## Zymomonas mobilis ZMO0559 (ATPase)

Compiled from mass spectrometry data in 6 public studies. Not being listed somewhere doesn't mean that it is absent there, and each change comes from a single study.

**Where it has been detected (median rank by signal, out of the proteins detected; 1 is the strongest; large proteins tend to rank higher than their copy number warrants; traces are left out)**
cultured cells; #520 of 1500 (6 studies, 470 to 620)

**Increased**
0.15 M isobutanol vs untreated minimal medium, in Zymomonas mobilis ZM4 cultures grown anaerobically: 1.9× (n=4)

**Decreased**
minimal vs rich medium, anaerobic, stationary phase, in Zymomonas mobilis ZM4 cells grown in minimal medium with glucose vs Zymomonas mobilis ZM4 cells grown in rich medium with glucose: 1.6× (n=3)